Mus musculus Retroviral-like aspartic protease 1 (Asprv1)

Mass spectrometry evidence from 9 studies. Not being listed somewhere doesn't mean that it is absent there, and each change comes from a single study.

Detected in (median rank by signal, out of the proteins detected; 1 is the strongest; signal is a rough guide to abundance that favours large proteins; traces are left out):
forepaw  no. 38 of 3500 (1 study)
back skin  no. 81 of 3600 (1 study)
tear fluid  no. 67 of 1100 (1 study)
skin  no. 260 of 2600 (4 studies, 99 to 650)
saliva  no. 450 of 2700 (1 study)
cornea  no. 310 of 880 (1 study)
cornea (Mus musculus with Homo sapiens)  no. 320 of 830 (1 study)

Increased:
zileuton vs vehicle gel, both with imiquimod — back skin of adult mice — 2.5-fold (n=6)
cligosiban vs vehicle gel, both with imiquimod — back skin of adult mice — 2.8-fold (n=6)
anti-IL-17RA antibody vs vehicle gel, both with imiquimod — back skin of adult mice — 2.6-fold (n=6)